**Zea mays ZEAMMB73_Zm00001d042282, Aldolase-type TIM barrel family protein [C0PC61]**

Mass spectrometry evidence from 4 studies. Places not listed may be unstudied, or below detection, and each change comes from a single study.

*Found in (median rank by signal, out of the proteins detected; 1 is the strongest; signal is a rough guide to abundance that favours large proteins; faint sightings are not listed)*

- leaf | no. 200 of 1500 (1 study)
- root | no. 370 of 980 (2 studies, 91 to 650)
- embryo | no. 650 of 1700 (1 study)

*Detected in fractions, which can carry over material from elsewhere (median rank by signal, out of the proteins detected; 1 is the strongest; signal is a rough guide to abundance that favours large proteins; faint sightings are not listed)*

- leaf, depleted of abundant proteins | no. 140 of 2100 (1 study)

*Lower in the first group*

- callus induced in culture from immature zygotic embryos of maize Tuxpeño VS-535 vs immature zygotic embryos of maize Tuxpeño VS-535 | callus induced from immature embryo (one month) vs immature embryo | 2x (n=3)
- mature zygotic embryos of maize Tuxpeño VS-535 vs immature zygotic embryos of maize Tuxpeño VS-535 | mature embryo vs immature embryo | 2.1x (n=3)
- leaves of popcorn maize seedlings of the osmotic-tolerant inbred line 1824-2 | PEG osmotic stress vs control in tolerant line | 1.6x (n=3)